Mus musculus Slc35g1 (Solute carrier family 35 member G1) [Q8BY79]

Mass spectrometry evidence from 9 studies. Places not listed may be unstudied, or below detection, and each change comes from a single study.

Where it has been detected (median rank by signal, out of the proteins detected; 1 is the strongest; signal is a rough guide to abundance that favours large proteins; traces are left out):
intestinal epithelial cells — no. 3000 of 7300 (1 study)
gastric epithelial cells — no. 2600 of 4400 (1 study)
colon epithelial cells — no. 4300 of 6800 (3 studies, 1500 to 5000)
colon epithelium (Mus musculus with Citrobacter rodentium) — no. 4300 of 6300 (1 study)
colon — no. 5100 of 8800 (1 study)
small intestine — no. 4700 of 6900 (1 study)

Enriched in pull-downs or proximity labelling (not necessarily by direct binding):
GFP-Eps8-deltaBUN pull-down vs GFP alone, both DMSO [GFP-trap pull-downs from mouse CAD cells]: quantified only in Eps8-dBUN DMSO (n=5)